Title: Saccharomyces cerevisiae YKL050C – Uncharacterized protein YKL050C [P35736]

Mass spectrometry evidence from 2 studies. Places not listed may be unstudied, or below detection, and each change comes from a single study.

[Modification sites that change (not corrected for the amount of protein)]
• S184 phosphorylation (P35736): 8 days of starvation vs exponential growth, both untreated — Saccharomyces cerevisiae cells grown in SD medium — quantified only in day 8 untreated (n=3)
• S460 phosphorylation (P35736): 8 days of starvation vs exponential growth, both untreated — Saccharomyces cerevisiae cells grown in SD medium — quantified only in day 8 untreated (n=3)
• S460 phosphorylation (P35736): nitrogen starvation vs exponential growth, wild type — Saccharomyces cerevisiae wild-type cells grown in synthetic dextrose complete medium — 2.3x higher (n=6)
• S532 phosphorylation (P35736): 8 days of starvation vs exponential growth, both untreated — Saccharomyces cerevisiae cells grown in SD medium — quantified only in day 8 untreated (n=3)
• S802 phosphorylation (P35736): 8 days of starvation vs exponential growth, both untreated — Saccharomyces cerevisiae cells grown in SD medium — quantified only in day 8 untreated (n=3)